== Danio rerio lpla Lipoprotein lipase ==

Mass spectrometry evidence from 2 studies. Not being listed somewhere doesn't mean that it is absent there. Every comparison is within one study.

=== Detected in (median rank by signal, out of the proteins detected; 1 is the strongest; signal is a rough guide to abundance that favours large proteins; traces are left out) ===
• liver; rank 3200 of 5200 (1 study)
• PAC2 cells; rank 4200 of 6400 (1 study)

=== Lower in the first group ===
• zebrafish PAC2 embryonic cell line cultured cells | day 18 (early stationary phase) vs day 7 (mid-exponential phase) | 1.7x (n=3)